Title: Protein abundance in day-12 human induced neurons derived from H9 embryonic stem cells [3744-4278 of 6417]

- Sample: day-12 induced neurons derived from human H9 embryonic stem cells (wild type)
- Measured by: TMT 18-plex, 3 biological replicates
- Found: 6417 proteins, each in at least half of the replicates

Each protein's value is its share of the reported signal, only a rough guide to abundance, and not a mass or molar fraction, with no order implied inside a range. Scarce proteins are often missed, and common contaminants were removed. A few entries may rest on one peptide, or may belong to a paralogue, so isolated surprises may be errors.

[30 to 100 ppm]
gene,accession
AATF,Q9NY61
ABCC1,P33527
ABCC4,O15439
ABCD1,P33897
ACAP2,Q15057
ACTR1B,P42025
ACTR5,Q9H9F9
ADPRS,Q9NX46
ADRM1,Q16186
AGPAT1,Q99943
AGTPBP1,Q9UPW5
AKR7A2,O43488
ALG11,Q2TAA5
ALKBH5,Q6P6C2
AMIGO1,Q86WK6
ANGEL2,Q5VTE6
ANKLE2,Q86XL3
ANKRD11,Q6UB99
ANKRD28,O15084
ANKZF1,Q9H8Y5
ANP32B,Q92688
AOX1,Q06278
AP3S1,Q92572
AP4E1,Q9UPM8
APBA1,Q02410
APLP2,Q06481
APOE,P02649
ARAF,P10398
ARHGEF10,O15013
ARHGEF6,Q15052
ARID3A,Q99856
ARL10,Q8N8L6
ARL2,P36404
ARL6IP5,O75915
ARMT1,Q9H993
ARPIN,Q7Z6K5
ARSA,P15289
ASAP1,Q9ULH1
ATL3,Q6DD88
ATP11A,P98196
ATP6AP1,Q15904
ATP6V0C,P27449
ATP8A2,Q9NTI2
B3GLCT,Q6Y288
BACH2,Q9BYV9
BANF1,O75531
BCAP29,Q9UHQ4
BCAS3,Q9H6U6
BCKDK,O14874
BCL7C,Q8WUZ0
BEND3,Q5T5X7
BLTP3B,A0JNW5
BMP1,P13497
BPGM,P07738
BRAP,Q7Z569
BRD9,Q9H8M2
BRSK1,Q8TDC3
BTF3,P20290
BTN2A1,Q7KYR7
BUD31,P41223
BYSL,Q13895
C1orf198,Q9H425
CACNA2D2,Q9NY47
CACNB1,Q02641
CALCOCO1,Q9P1Z2
CAMK1D,Q8IU85
CAMLG,P49069
CAMSAP2,Q08AD1
CAMSAP3,Q9P1Y5
CASC3,O15234
CASP2,P42575
CBLN1,P23435
CCDC127,Q96BQ5
CDH6,P55285
CDIPT,O14735
CDK12,Q9NYV4
CDK2,P24941
CDKN1B,P46527
CENPV,Q7Z7K6
CEP170B,Q9Y4F5
CFDP1,Q9UEE9
CGGBP1,Q9UFW8
CHAF1A,Q13111
CHMP7,Q8WUX9
CHRAC1,Q9NRG0
CISD1,Q9NZ45
CLCN7,P51798
CLEC16A,Q2KHT3
CLNS1A,P54105
CLPB,Q9H078
CLPP,Q16740
COMMD5,Q9GZQ3
COPS6,Q7L5N1
COPS8,Q99627
COQ5,Q5HYK3
CORO2B,Q9UQ03
COX5B,P10606
COX7C,P15954
CPNE1,Q99829
CPSF4,O95639
CRYBG3,Q68DQ2
CSNK1G3,Q9Y6M4
CSTF2,P33240
CTDP1,Q9Y5B0
CYB5R4,Q7L1T6
CYP20A1,Q6UW02
CYRIA,Q9H0Q0
CYTH2,Q99418
CYTH3,O43739
DACH1,Q9UI36
DCP1B,Q8IZD4
DCTN5,Q9BTE1
DCTPP1,Q9H773
DDA1,Q9BW61
DDX19A,Q9NUU7
DDX41,Q9UJV9
DENND4A,Q7Z401
DEPDC5,O75140
DHX16,O60231
DLGAP4,Q9Y2H0
DNAJA3,Q96EY1
DNAJB2,P25686
DNAJC16,Q9Y2G8
DNAJC2,Q99543
DNAJC6,O75061
DPH6,Q7L8W6
DPP7,Q9UHL4
DPYS,Q14117
DUSP12,Q9UNI6
DYRK1B,Q9Y463
E2F4,Q16254
EARS2,Q5JPH6
EFHD2,Q96C19
EFR3B,Q9Y2G0
EIF4E2,O60573
EIF6,P56537
EMC8,O43402
ENPP1,P22413
EPHA7,Q15375
EPHX2,P34913
EPN1,Q9Y6I3
ERCC4,Q92889
ERF,P50548
ERGIC2,Q96RQ1
ETFDH,Q16134
EXOG,Q9Y2C4
EZH2,Q15910
FAM193A,P78312
FANCD2,Q9BXW9
FANCG,O15287
FBXO2,Q9UK22
FBXO38,Q6PIJ6
FCHO2,Q0JRZ9
FGD1,P98174
FIG4,Q92562
FIGN,Q5HY92
FKBP15,Q5T1M5
FRMD6,Q96NE9
FTL,P02792
GAK,O14976
GALNS,P34059
GALNT17,Q6IS24
GAR1,Q9NY12
GATB,O75879
GGA3,Q9NZ52
GIPC1,O14908
GMPPA,Q96IJ6
GNAI1,P63096
GNAZ,P19086
GON4L,Q3T8J9
GPATCH1,Q9BRR8
GPD1L,Q8N335
GPX8,Q8TED1
GRAMD4,Q6IC98
GRIA3,P42263
GRK5,P34947
GSK3A,P49840
GTF2A2,P52657
GTF2E2,P29084
GTF3C5,Q9Y5Q8
GTPBP10,A4D1E9
HAT1,O14929
HAUS4,Q9H6D7
HEBP1,Q9NRV9
HECTD3,Q5T447
HELLS,Q9NRZ9
HELZ,P42694
HID1,Q8IV36
HK2,P52789
HLA-A,P04439
HMCES,Q96FZ2
HSBP1,O75506
HSPA13,P48723
IBA57,Q5T440
IFT22,Q9H7X7
IGDCC3,Q8IVU1
IKBKG,Q9Y6K9
ING1,Q9UK53
INPP1,P49441
INTS12,Q96CB8
INTS5,Q6P9B9
IQCB1,Q15051
IQGAP3,Q86VI3
IQSEC3,Q9UPP2
IRF2BP2,Q7Z5L9
ISCA2,Q86U28
ISY1,Q9ULR0
ITGAV,P06756
ITPA,Q9BY32
ITPK1,Q13572
JAM3,Q9BX67
KANSL3,Q9P2N6
KDSR,Q06136
KEAP1,Q14145
KHDRBS3,O75525
KIAA0319L,Q8IZA0
KIAA1217,Q5T5P2
KIF7,Q2M1P5
KLHL42,Q9P2K6
KMT2D,O14686
KNSTRN,Q9Y448
KPTN,Q9Y664
LAMP1,P11279
LAMP2,P13473
LANCL2,Q9NS86
LARP4B,Q92615
LCORL,Q8N3X6
LEMD3,Q9Y2U8
LIMCH1,Q9UPQ0
LIMD2,Q9BT23
LIMK1,P53667
LIMS1,P48059
LIN28B,Q6ZN17
LOXL1,Q08397
LPCAT3,Q6P1A2
LPGAT1,Q92604
LPIN2,Q92539
LRCH3,Q96II8
LRRC8A,Q8IWT6
LRRFIP2,Q9Y608
LRRN1,Q6UXK5
LRWD1,Q9UFC0
LSG1,Q9H089
LSM14B,Q9BX40
LUC7L,Q9NQ29
LZTFL1,Q9NQ48
MACO1,Q8N5G2
MAFF,Q9ULX9
MAGI3,Q5TCQ9
MAP1S,Q66K74
MAP2K1,Q02750
MAU2,Q9Y6X3
MBD1,Q9UIS9
MBOAT2,Q6ZWT7
MCC,P23508
MCFD2,Q8NI22
MCMBP,Q9BTE3
MDK,P21741
MED11,Q9P086
MED13,Q9UHV7
MED16,Q9Y2X0
MED21,Q13503
MED23,Q9ULK4
MED24,O75448
MEGF8,Q7Z7M0
MEN1,O00255
METAP1,P53582
MGA,Q8IWI9
MIDEAS,Q6PJG2
MINK1,Q8N4C8
MLLT11,Q13015
MNAT1,P51948
MOCS2,O96033
MOSPD2,Q8NHP6
MPST,P25325
MRGBP,Q9NV56
MRPL3,P09001
MRPL40,Q9NQ50
MRPL49,Q13405
MRPL51,Q4U2R6
MRPL54,Q6P161
MRPS10,P82664
MRPS30,Q9NP92
MRRF,Q96E11
MTA3,Q9BTC8
MTAP,Q13126
MTMR9,Q96QG7
MTX1,Q13505
MYO1E,Q12965
MZT2B,Q6NZ67
NACC1,Q96RE7
NAGLU,P54802
NAPRT,Q6XQN6
NAV2,Q8IVL1
NCAPD3,P42695
NCAPH,Q15003
NCOA1,Q15788
NDC1,Q9BTX1
NDRG2,Q9UN36
NDRG3,Q9UGV2
NDUFAF1,Q9Y375
NDUFB8,O95169
NECTIN1,Q15223
NECTIN2,Q92692
NELFCD,Q8IXH7
NEPRO,Q6NW34
NFRKB,Q6P4R8
NFYC,Q13952
NGFR,P08138
NIP7,Q9Y221
NLGN1,Q8N2Q7
NOCT,Q9UK39
NOP53,Q9NZM5
NRBF2,Q96F24
NRBP2,Q9NSY0
NRP2,O60462
NT5DC3,Q86UY8
NTMT1,Q9BV86
NUP58,Q9BVL2
NYNRIN,Q9P2P1
ODC1,P11926
OGFR,Q9NZT2
ONECUT3,O60422
OSBPL11,Q9BXB4
OXSR1,O95747
PANK1,Q8TE04
PARP4,Q9UKK3
PATZ1,Q9HBE1
PCBD2,Q9H0N5
PCGF2,P35227
PCMTD1,Q96MG8
PDLIM7,Q9NR12
PDZRN3,Q9UPQ7
PEF1,Q9UBV8
PELP1,Q8IZL8
PEPD,P12955
PFKFB3,Q16875
PGP,A6NDG6
PHF20L1,A8MW92
PIGK,Q92643
PIK3C2A,O00443
PIP4K2C,Q8TBX8
PLCL2,Q9UPR0
PLEKHM2,Q8IWE5
PLEKHO2,Q8TD55
PLOD3,O60568
PLXNB1,O43157
PNISR,Q8TF01
POFUT1,Q9H488
POFUT2,Q9Y2G5
POLR1E,Q9GZS1
POLR1G,O15446
POLR2L,P62875
PPCS,Q9HAB8
PPIL3,Q9H2H8
PPM1F,P49593
PPP2R5E,Q16537
PPP4R4,Q6NUP7
PRMT9,Q6P2P2
PROSER1,Q86XN7
PRPF38A,Q8NAV1
PRPH,P41219
PSMF1,Q92530
PSMG1,O95456
PTGR2,Q8N8N7
PTGR3,Q8N4Q0
PTPRG,P23470
PTPRZ1,P23471
PURB,Q96QR8
PXDN,Q92626
PXN,P49023
PYM1,Q9BRP8
QRSL1,Q9H0R6
R3HCC1L,Q7Z5L2
RAB13,P51153
RAB3B,P20337
RAB8A,P61006
RAB8B,Q92930
RABGGTA,Q92696
RABGGTB,P53611
RALBP1,Q15311
RAP1GAP2,Q684P5
RAPGEF6,Q8TEU7
RBFOX2,O43251
RBM18,Q96H35
RCOR1,Q9UKL0
RDH11,Q8TC12
RDH14,Q9HBH5
REEP4,Q9H6H4
REM2,Q8IYK8
RFC2,P35250
RFTN2,Q52LD8
RGPD5,Q99666
RHOC,P08134
RLIG1,Q8N999
RMC1,Q96DM3
RNASEH2B,Q5TBB1
RNH1,P13489
RPP14,O95059
RPP40,O75818
RPS6KB1,P23443
RRP7A,Q9Y3A4
RSRC1,Q96IZ7
RXRG,P48443
S100A10,P60903
S100A11,P31949
SAP30BP,Q9UHR5
SCAF1,Q9H7N4
SCO2,O43819
SCRN2,Q96FV2
SDCBP,O00560
SDF2L1,Q9HCN8
SDK2,Q58EX2
SDR39U1,Q9NRG7
SENP2,Q9HC62
SEPSECS,Q9HD40
SERPINI1,Q99574
SEZ6L2,Q6UXD5
SFSWAP,Q12872
SH3BP5L,Q7L8J4
SH3GL2,Q99962
SIPA1L2,Q9P2F8
SLC25A46,Q96AG3
SLC2A1,P11166
SLC30A1,Q9Y6M5
SLC35B2,Q8TB61
SLC8A2,Q9UPR5
SLC9A1,P19634
SMAD2,Q15796
SMAP,O00193
SMAP1,Q8IYB5
SMS,P52788
SMUG1,Q53HV7
SNF8,Q96H20
SNRNP27,Q8WVK2
SNRPD3,P62318
SNX13,Q9Y5W8
SNX8,Q9Y5X2
SORD,Q00796
SPAG5,Q96R06
SPECC1,Q5M775
SPR,P35270
SRC,P12931
SRP19,P09132
SRSF10,O75494
STAT2,P52630
STRADA,Q7RTN6
STT3A,P46977
STX8,Q9UNK0
STXBP3,O00186
SUDS3,Q9H7L9
SULF2,Q8IWU5
SUOX,P51687
SUPT7L,O94864
SUZ12,Q15022
SYAP1,Q96A49
TADA2B,Q86TJ2
TAF1C,Q15572
TARBP2,Q15633
TAX1BP1,Q86VP1
TBC1D10B,Q4KMP7
TBC1D20,Q96BZ9
TBC1D9B,Q66K14
TBCK,Q8TEA7
TCF12,Q99081
TEX2,Q8IWB9
TGFB1,P01137
TIA1,P31483
TIAM2,Q8IVF5
TICAM2,Q86XR7
TIGD1,Q96MW7
TIMM29,Q9BSF4
TMED8,Q6PL24
TMEM120B,A0PK00
TMEM230,Q96A57
TMEM256,Q8N2U0
TMEM263,Q8WUH6
TMEM62,Q0P6H9
TMEM70,Q9BUB7
TMX3,Q96JJ7
TMX4,Q9H1E5
TOP3B,O95985
TOR1A,O14656
TPD52,P55327
TRAF3IP1,Q8TDR0
TRAFD1,O14545
TRAPPC10,P48553
TRAPPC3,O43617
TRIM5,Q9C035
TRIM62,Q9BVG3
TRMT6,Q9UJA5
TRMT61A,Q96FX7
TTC13,Q8NBP0
TTC38,Q5R3I4
TTC7B,Q86TV6
TTF1,Q15361
TTF2,Q9UNY4
TTI1,O43156
TUBA4A,P68366
TXN2,Q99757
UBAC1,Q9BSL1
UBAP2,Q5T6F2
UBE2L6,O14933
UBL4A,P11441
UBN2,Q6ZU65
UBR3,Q6ZT12
UQCRB,P14927
USF2,Q15853
VIPAS39,Q9H9C1
VPS29,Q9UBQ0
VPS4A,Q9UN37
VPS51,Q9UID3
VPS72,Q15906
WDR20,Q8TBZ3
WDR24,Q96S15
WDR45B,Q5MNZ6
WDR73,Q6P4I2
WDR91,A4D1P6
WIPF2,Q8TF74
WRAP53,Q9BUR4
XPO6,Q96QU8
YARS2,Q9Y2Z4
YES1,P07947
ZC3HAV1L,Q96H79
ZDHHC5,Q9C0B5
ZFP64,Q9NTW7
ZFP91,Q96JP5
ZKSCAN8,Q15776
ZNF143,P52747
ZNF148,Q9UQR1
ZNF516,Q92618
ZNF608,Q9ULD9
ZNF800,Q2TB10
ZSCAN18,Q8TBC5
ZSWIM8,A7E2V4